## Sperm proteome in asthenozoospermic versus normozoospermic men

Spermatozoa from men with asthenozoospermia, a form of male infertility defined by poor sperm motility, were compared with sperm from men with normal semen parameters. Each sample came from a different man. Proteins were measured by label-free data-independent acquisition on an Orbitrap Astral instrument. Motility depends on the flagellar axoneme and on energy supply from glycolysis and mitochondria, so these are the systems where defects might be expected.

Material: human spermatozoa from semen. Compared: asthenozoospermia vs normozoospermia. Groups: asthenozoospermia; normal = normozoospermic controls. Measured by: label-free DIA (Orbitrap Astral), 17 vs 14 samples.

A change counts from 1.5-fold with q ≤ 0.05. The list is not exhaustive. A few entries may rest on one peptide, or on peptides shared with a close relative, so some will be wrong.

Of 8663 proteins tested, none was higher and 1 lower in “asthenozoospermia” than in “normal”.

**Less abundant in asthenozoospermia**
Gene	Protein	Fold
TNNC1	Troponin C, slow skeletal and cardiac muscles	3.6-fold

Of more than eight thousand proteins tested, troponin C (TNNC1) passed the test for a difference, and it was lower in asthenozoospermic sperm. A muscle-type troponin is an unusual finding in sperm, so this difference should be interpreted with caution.